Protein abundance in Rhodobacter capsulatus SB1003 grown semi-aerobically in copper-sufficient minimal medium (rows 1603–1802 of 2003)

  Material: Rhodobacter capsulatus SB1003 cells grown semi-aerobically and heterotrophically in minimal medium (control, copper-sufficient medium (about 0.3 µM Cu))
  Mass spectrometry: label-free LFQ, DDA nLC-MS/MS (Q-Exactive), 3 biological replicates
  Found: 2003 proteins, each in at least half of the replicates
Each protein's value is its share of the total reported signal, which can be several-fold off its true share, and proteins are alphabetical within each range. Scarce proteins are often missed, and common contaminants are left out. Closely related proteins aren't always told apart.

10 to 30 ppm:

| Gene | Protein name |
| --- | --- |
| acpS | D5AS15_RHOCB Holo-[acyl-carrier-protein] synthase |
| aldH2 | D5AMA2_RHOCB Aldehyde dehydrogenase-2 (NAD(+)) |
| alkJ | D5AR69_RHOCB Alcohol dehydrogenase (Acceptor) |
| anmK | D5AU18_RHOCB Anhydro-N-acetylmuramic acid kinase |
| ansA | D5ALE8_RHOCB L-asparaginase II |
| argH2 | D5AVS2_RHOCB Argininosuccinate lyase |
| aroQ | D5ATB0_RHOCB 3-dehydroquinate dehydratase |
| arsC | D5AML0_RHOCB ArsC protein |
| asnA | D5AM47_RHOCB Asparaginase |
| ccmA | Cytochrome c biogenesis ATP-binding export protein CcmA |
| ccoH | D5ARP9_RHOCB Cytochrome c oxidase, Cbb3-type, biogenesis protein CcoH |
| ccoQ | D5ARP6_RHOCB Cytochrome c oxidase, Cbb3-type, subunit IV |
| cheD | D5AU66_RHOCB Probable chemoreceptor glutamine deamidase CheD |
| clpS | D5ARQ4_RHOCB ATP-dependent Clp protease adapter protein ClpS |
| cobA2 | D5AV01_RHOCB Uroporphyrinogen-III C-methyltransferase-2 |
| cobB | Hydrogenobyrinate a,c-diamide synthase |
| cobD | Cobalamin biosynthesis protein CobD |
| cobI | D5AV07_RHOCB Precorrin-2 C20-methyltransferase |
| cobK | Precorrin-6A reductase |
| cysH | D5ATP9_RHOCB Phosphoadenylyl-sulfate reductase (thioredoxin) |
| dht | D5AMH9_RHOCB Dihydropyrimidinase |
| dnaB | D5ATN1_RHOCB Replicative DNA helicase |
| dusA | D5AU83_RHOCB tRNA-dihydrouridine synthase |
| fabI | D5AS73_RHOCB Enoyl-[acyl-carrier-protein] reductase |
| fdhB | D5AQH1_RHOCB NAD-dependent formate dehydrogenase, beta subunit |
| flgK | D5AKD1_RHOCB Flagellar hook-associated protein FlgK |
| fmt | D5ASM8_RHOCB Methionyl-tRNA formyltransferase |
| ftsE | D5AR87_RHOCB Cell division ATP-binding protein FtsE |
| ftsI | D5ALP9_RHOCB Peptidoglycan synthetase FtsI |
| gap2 | D5AV33_RHOCB Glyceraldehyde-3-phosphate dehydrogenase |
| glgX | D5AUE4_RHOCB Glycogen operon protein GlgX homolog |
| glpK1 | D5AN93_RHOCB Glycerol kinase-1 |
| gpsA | D5ASZ0_RHOCB Glycerol-3-phosphate dehydrogenase |
| hemL | D5AM72_RHOCB Glutamate-1-semialdehyde 2,1-aminomutase |
| hisG | D5APJ0_RHOCB ATP phosphoribosyltransferase |
| hisM | D5AP00_RHOCB Polar amino acid ABC transporter, permease protein HisM |
| holB | D5ASB6_RHOCB DNA polymerase III, delta subunit |
| hupH | D5APG6_RHOCB Hydrogenase expression/formation protein HupH |
| hupR | D5APH1_RHOCB Hydrogenase transcriptional regulator HupR |
| ivdH | D5ATG6_RHOCB Isovaleryl-CoA dehydrogenase |
| kdtA3 | D5ANQ9_RHOCB 3-deoxy-D-manno-octulosonic-acid transferase-3 |
| kefC1 | D5AP13_RHOCB Glutathione-regulated potassium-efflux system protein KefC-1 |
| livG3 | D5ASR0_RHOCB Branched-chain amino acid ABC transporter, ATP-binding protein LivG-3 |
| livJ | D5ALW1_RHOCB Branched-chain amino acid ABC transporter, periplasmic branched-chain amino acid-binding protein LivJ |
| lysU | D5ANB2_RHOCB Lysyl-tRNA synthetase |
| macA | D5AM53_RHOCB Macrolide export ABC transporter, macrolide-specific efflux protein MacA |
| malY | D5ASN1_RHOCB Cystathionine beta-lyase |
| mdoG2 | D5ALN4_RHOCB Glucans biosynthesis protein G-2 |
| mntH | D5ANL2_RHOCB Divalent metal cation transporter MntH |
| moaE | D5AQH3_RHOCB Molybdopterin converting factor, subunit 2 |
| mobA | D5AP63_RHOCB Molybdenum cofactor guanylyltransferase |
| moeB1 | D5AMT0_RHOCB Molybdenum cofactor biosynthesis protein B-1 |
| mraY | D5ATC1_RHOCB Phospho-N-acetylmuramoyl-pentapeptide-transferase |
| mtlK | D5AUY2_RHOCB Mannitol 2-dehydrogenase |
| mutB | D5ARG0_RHOCB Methylmalonyl-CoA mutase, large subunit |
| nadA | D5AKJ4_RHOCB Quinolinate synthase A |
| nadB | D5AKJ5_RHOCB L-aspartate oxidase |
| nosL | D5AVJ2_RHOCB Nitrous oxide reductase accessory protein NosL |
| nth | D5AME1_RHOCB Endonuclease III |
| nudG | D5ALC6_RHOCB CTP pyrophosphohydrolase |
| nylB | D5ANB4_RHOCB 6-aminohexanoate-dimer hydrolase |
| phoB | D5ASY1_RHOCB Phosphate regulon transcriptional regulatory protein PhoB |
| phrB | D5APW6_RHOCB Deoxyribodipyrimidine photo-lyase |
| potD4 | D5AMA6_RHOCB Polyamine ABC transporter, periplasmic polyamine-binding protein PotD-4 |
| potH1 | D5AUK1_RHOCB Polyamine ABC transporter, permease protein PotH-1 |
| ppnk | D5AMR5_RHOCB NAD kinase |
| pstC | D5ASY5_RHOCB Phosphate ABC transporter, permease protein PstC |
| pykA1 | D5AMP6_RHOCB Pyruvate kinase |
| radA | D5ATM7_RHOCB DNA repair protein radA |
| RCAP_rcc00020 | D5AKE3_RHOCB FG-GAP repeat domain protein |
| RCAP_rcc00025 | D5AKE8_RHOCB Transcriptional regulator, LysR family |
| RCAP_rcc00067 | D5AKJ0_RHOCB Maf-like protein RCAP_rcc00067 |
| RCAP_rcc00088 | Metal/formaldehyde-sensitive transcriptional repressor |
| RCAP_rcc00115 | Lipopolysaccharide export system protein LptC |
| RCAP_rcc00121 | D5AKP4_RHOCB Glycosyl transferase, family 14 |
| RCAP_rcc00158 | D5AL67_RHOCB Peptidase, M10 family |
| RCAP_rcc00172 | D5AL81_RHOCB Glycosyl transferase family protein |
| RCAP_rcc00184 | D5AL93_RHOCB Outer membrane efflux protein |
| RCAP_rcc00188 | D5AL97_RHOCB Hydrolase, NUDIX family |
| RCAP_rcc00253 | D5ALG2_RHOCB Major facilitator superfamily MFS_1 |
| RCAP_rcc00277 | Phosphodiester glycosidase domain-containing protein |
| RCAP_rcc00307 | Serine/threonine protein phosphatase |
| RCAP_rcc00330 | D5AM25_RHOCB ATPase, AAA family |
| RCAP_rcc00344 | D5AM39_RHOCB MOSC domain protein |
| RCAP_rcc00402 | Thiol:disulfide interchange protein DsbD N-terminal domain-containing protein |
| RCAP_rcc00425 | D5AMQ1_RHOCB Peptidase, M48 family |
| RCAP_rcc00449 | Uncharacterized protein |
| RCAP_rcc00457 | Haem-binding uptake Tiki superfamily ChaN domain-containing protein |
| RCAP_rcc00494 | D5AMX0_RHOCB Transcriptional regulator, AsnC/Lrp family |
| RCAP_rcc00508 | D5AMY4_RHOCB TPR repeat domain protein |
| RCAP_rcc00537 | D5AN13_RHOCB Response regulator receiver protein |
| RCAP_rcc00613 | D5ANM4_RHOCB Transcriptional regulator, TetR family |
| RCAP_rcc00614 | D5ANM5_RHOCB RND efflux system, outer membrane lipoprotein, NodT family |
| RCAP_rcc00627 | D5ANN8_RHOCB Amino acid ABC transporter, ATP-binding protein |
| RCAP_rcc00629 | D5ANP0_RHOCB Acetyltransferase, GNAT family |
| RCAP_rcc00637 | Virulence factor |
| RCAP_rcc00640 | D5ANQ1_RHOCB Peptidase, S1/S6 family |
| RCAP_rcc00651 | D5ANR2_RHOCB Two component transcriptional regulator, winged helix family |
| RCAP_rcc00738 | DUF1989 domain-containing protein |
| RCAP_rcc00830 | DUF4440 domain-containing protein |
| RCAP_rcc00855 | D5AQ33_RHOCB Sporulation domain protein |
| RCAP_rcc00873 | D5AQ51_RHOCB Transcriptional regulator, XRE family |
| RCAP_rcc00878 | D5AQ56_RHOCB 5-formyltetrahydrofolate cyclo-ligase |
| RCAP_rcc01011 | D5AQW8_RHOCB Peptidase, S24 family |
| RCAP_rcc01044 | D5AQZ8_RHOCB RimK-like ATP-grasp domain protein |
| RCAP_rcc01108 | D5ARJ5_RHOCB Pyrroline-5-carboxylate reductase |
| RCAP_rcc01151 | DUF1330 domain-containing protein |
| RCAP_rcc01177 | D5ARR4_RHOCB ABC transporter ATP-binding protein |
| RCAP_rcc01185 | D5ARS2_RHOCB Methyl-accepting chemotaxis sensory transducer |
| RCAP_rcc01248 | D5ASB4_RHOCB Metallo-beta-lactamase family protein |
| RCAP_rcc01285 | D5ASE9_RHOCB Transcriptional regulator, GntR family |
| RCAP_rcc01291 | D5ASF5_RHOCB Kinetochore Spc7 domain protein |
| RCAP_rcc01294 | D5ASF8_RHOCB Helicase, SNF2 family |
| RCAP_rcc01312 | Uncharacterized protein |
| RCAP_rcc01439 | D5AT77_RHOCB ABC transporter, ATP-binding/permease protein |
| RCAP_rcc01499 | D5ATF5_RHOCB DNA alkylation repair enzyme family protein |
| RCAP_rcc01508 | D5ATG4_RHOCB Two component transcriptional regulator, LuxR family |
| RCAP_rcc01552 | Uncharacterized protein |
| RCAP_rcc01555 | DUF924 domain-containing protein |
| RCAP_rcc01563 | D5ATL9_RHOCB 3-hydroxyisobutyryl-CoA hydrolase |
| RCAP_rcc01573 | D5ATM9_RHOCB ABC transporter, permease protein |
| RCAP_rcc01583 | Glycosyl transferase family 2 |
| RCAP_rcc01597 | D5ATQ3_RHOCB Transcriptional regulator, AsnC/Lrp family |
| RCAP_rcc01604 | Uncharacterized protein |
| RCAP_rcc01623 | D5ATS9_RHOCB Transcriptional regulator, AraC family |
| RCAP_rcc01701 | D5AU07_RHOCB Phospholipid/glycerol acyltransferase |
| RCAP_rcc01717 | D5AU23_RHOCB UPF0061 protein RCAP_rcc01717 |
| RCAP_rcc01770 | D5AU76_RHOCB Transcriptional regulator, LacI family |
| RCAP_rcc01793 | D5AU99_RHOCB CinA domain protein |
| RCAP_rcc01861 | Tetratricopeptide repeat protein |
| RCAP_rcc01944 | D5AUP9_RHOCB Glycosyl transferase, family 2 |
| RCAP_rcc01951 | D5AUQ6_RHOCB Membrane protein, putative |
| RCAP_rcc01975 | Uncharacterized protein |
| RCAP_rcc02067 | D5AV29_RHOCB Methyltransferase, type 11 family |
| RCAP_rcc02075 | D5AV36_RHOCB PAS/PAC sensor domain protein |
| RCAP_rcc02107 | D5AV55_RHOCB Conserved domain protein |
| RCAP_rcc02120 | D5AV68_RHOCB ABC transporter, ATP-binding/periplasmic substrate-binding protein |
| RCAP_rcc02181 | D5AKS1_RHOCB Transcriptional regulator, GntR family |
| RCAP_rcc02248 | D5AKY8_RHOCB Oxidoreductase, aldo/keto reductase family |
| RCAP_rcc02294 | D5AL34_RHOCB Signal transduction histidine kinase |
| RCAP_rcc02422 | Glycoamylase-like domain-containing protein |
| RCAP_rcc02467 | D5AMC1_RHOCB Transcriptional regulator, GntR family |
| RCAP_rcc02483 | D5AMD7_RHOCB Glycosyl transferase, family 14 |
| RCAP_rcc02498 | D5AMF2_RHOCB ABC transporter, permease protein |
| RCAP_rcc02554 | D5AMK8_RHOCB NmrA family protein |
| RCAP_rcc02581 | D5AN21_RHOCB Histidine kinase |
| RCAP_rcc02595 | D5AN35_RHOCB Transcriptional regulator, XRE family |
| RCAP_rcc02599 | D5AN39_RHOCB Transcriptional regulator, TetR family |
| RCAP_rcc02622 | D5AN62_RHOCB Pyridoxamine 5-phosphate oxidase family protein |
| RCAP_rcc02643 | D5AN83_RHOCB Aminotransferase, class IV |
| RCAP_rcc02661 | D5ANA1_RHOCB Transcriptional regulator, DeoR family |
| RCAP_rcc02670 | D5ANB0_RHOCB Transcriptional regulator, Fur family |
| RCAP_rcc02745 | D5ANW9_RHOCB Efflux transporter, RND family, MFP subunit |
| RCAP_rcc02746 | D5ANX0_RHOCB Efflux transporter, RND family, MFP subunit |
| RCAP_rcc02751 | D5ANX5_RHOCB N-acetylmuramoyl-L-alanine amidase, family 2 |
| RCAP_rcc02761 | D5ANY5_RHOCB Glutathione S-transferase family protein |
| RCAP_rcc02785 | Uncharacterized protein |
| RCAP_rcc02798 | D5AP22_RHOCB Transglutaminase domain protein |
| RCAP_rcc02830 | D5AP54_RHOCB Acyltransferase domain protein |
| RCAP_rcc02858 | D5APL8_RHOCB Conserved domain protein |
| RCAP_rcc02887 | D5APP7_RHOCB Methyl-accepting chemotaxis sensory transducer |
| RCAP_rcc02999 | DUF3553 domain-containing protein |
| RCAP_rcc03002 | Leucine-rich repeat domain-containing protein |
| RCAP_rcc03068 | D5AQK3_RHOCB Histidine kinase |
| RCAP_rcc03106 | D5AQP1_RHOCB Enoyl-CoA hydratase/isomerase family protein |
| RCAP_rcc03159 | D5AR78_RHOCB Hemolysin-type calcium-binding repeat family protein |
| RCAP_rcc03170 | TIGR02302 family protein |
| RCAP_rcc03172 | D5AR91_RHOCB Lipoprotein, putative |
| RCAP_rcc03219 | D5ARD8_RHOCB Globin family protein |
| RCAP_rcc03235 | D5ARF4_RHOCB Monosacharide ABC transporter, permease protein |
| RCAP_rcc03245 | D5ARG4_RHOCB ROK family protein |
| RCAP_rcc03436 | D5ASR9_RHOCB Acetyltransferase, GNAT family |
| RCAP_rcc03442 | D5ASS5_RHOCB Lipoprotein, putative |
| RCAP_rcc03456 | D5AST9_RHOCB Major facilitator superfamily MFS_1 |
| RCAP_rcc03524 | D5ATD7_RHOCB Flagellar FlaF family protein |
| RCAP_rcp00063 | D5AVI4_RHOCB TRAP transporter, 4TM/12TM fusion protein |
| recG | D5ATX1_RHOCB ATP-dependent DNA helicase RecG |
| recJ | D5AQJ8_RHOCB Single-stranded-DNA-specific exonuclease RecJ |
| recR | D5ANY3_RHOCB Recombination protein RecR |
| rihA | D5AU24_RHOCB Pyrimidine-specific ribonucleoside hydrolase RihA |
| rlmJ | D5ALQ5_RHOCB Ribosomal RNA large subunit methyltransferase J |
| rluD | D5AP34_RHOCB Pseudouridine synthase |
| rnpA | D5AM44_RHOCB Ribonuclease P protein component |
| rrmJ | D5ATS4_RHOCB Ribosomal RNA large subunit methyltransferase E |
| rsmA | D5ANC9_RHOCB Ribosomal RNA small subunit methyltransferase A |
| selU | D5AMC4_RHOCB tRNA 2-selenouridine synthase |
| soxD | D5ALI4_RHOCB Sarcosine oxidase, delta subunit |
| sulP | D5AN61_RHOCB Sulphate transporter |
| tadA | D5AMF9_RHOCB tRNA-specific adenosine deaminase |
| thiN | D5APE8_RHOCB Thiamine pyrophosphokinase |
| tilS | D5ARB2_RHOCB tRNA(Ile)-lysidine synthase |
| truA | D5ARE1_RHOCB tRNA pseudouridine synthase A |
| ttuD | D5AN55_RHOCB Hydroxypyruvate reductase |
| wzb | D5AUR4_RHOCB Protein-tyrosine-phosphatase Wzb |
| xylH | D5AKE0_RHOCB Xylose ABC transporter, permease protein XylH |
| xylR | D5AKE2_RHOCB Xylose operon repressor |
| ybeY | D5ARK4_RHOCB Endoribonuclease YbeY |
| ybgC | D5ARB9_RHOCB Tol-Pal system-associated acyl-CoA thioesterase |
| znuC | D5ARM2_RHOCB Zinc import ATP-binding protein ZnuC |
| zraR | D5AMR6_RHOCB Transcriptional regulatory protein ZraR |